rps27.1 (40S ribosomal protein S27) in Danio rerio [Q4VBV2]

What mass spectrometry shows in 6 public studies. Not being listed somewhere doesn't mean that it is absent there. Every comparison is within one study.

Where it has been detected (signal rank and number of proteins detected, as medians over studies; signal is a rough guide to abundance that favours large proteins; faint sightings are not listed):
- liver: #260 of 5200 (1 study)
- endothelial cells: #310 of 2000 (1 study)
- larval trunk: #630 of 5700 (1 study)
- PAC2 cells: #930 of 6400 (1 study)
- embryo: #1500 of 2700 (2 studies, 930 to 2000)